PIP 38:3

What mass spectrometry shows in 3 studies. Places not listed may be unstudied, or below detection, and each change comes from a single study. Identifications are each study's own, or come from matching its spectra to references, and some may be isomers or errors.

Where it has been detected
• A549-ACE2 cells (Homo sapiens): 1 study
• brain (Mus musculus): 1 study
• colon (Mus musculus): 1 study
• heart (Mus musculus): 1 study
• kidney (Mus musculus): 1 study
• liver (Mus musculus): 1 study
• lung (Mus musculus): 1 study
• pancreas (Mus musculus): 1 study
• skeletal muscle (Mus musculus): 1 study
• small intestine (Mus musculus): 1 study
• spleen (Mus musculus): 1 study
• stomach (Mus musculus): 1 study
• testis (Mus musculus): 1 study
• white adipose tissue (Mus musculus): 1 study
• embryonic fibroblasts (Mus musculus): 1 study
• cerebral cortex (Mus musculus): 1 study

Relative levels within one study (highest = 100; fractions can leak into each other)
• Mus musculus: brain 100, kidney 94, lung 74, liver 64, down to white adipose tissue 7

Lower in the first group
• embryonic brain cortex of C57BL/6N mice; Mboat7 knockout vs heterozygous, at E11.5: 1.9× (n=3)
• embryonic brain cortex of C57BL/6N mice; Mboat7 knockout vs heterozygous, at E12.5: 2.6× (n=3)
• embryonic brain cortex of C57BL/6N mice; neural-specific (Sox1-Cre) Mboat7 knockout vs Sox1-Cre heterozygous, at E12.5: 1.8× (n=4)
• embryonic brain cortex of C57BL/6N mice; Mboat7 knockout vs heterozygous, at E13.5: 1.9× (n=6)
• embryonic brain cortex of C57BL/6N mice; neural-specific (Sox1-Cre) Mboat7 knockout vs Sox1-Cre heterozygous, at E13.5: 1.7× (n=3)
• immortalized mouse embryonic fibroblasts; LPIAT1 knockout vs wild type: 3.3× (n=8)

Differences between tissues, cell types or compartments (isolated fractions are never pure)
• Mus musculus; white adipose tissue vs liver: 8.5× lower (n=3)